# yhcA (Uncharacterized MFS-type transporter YhcA) in Bacillus subtilis

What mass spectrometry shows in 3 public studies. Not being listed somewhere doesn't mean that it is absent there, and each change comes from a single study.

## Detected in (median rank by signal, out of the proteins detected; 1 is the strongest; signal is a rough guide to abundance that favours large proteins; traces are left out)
• spores  #870 of 1800 (1 study)
• cultured cells  #1100 of 2200 (1 study)

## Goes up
• 20 h vs 8 h of biofilm growth [pellicle biofilm of Bacillus subtilis NCIB 3610]: 2.4× (n=3)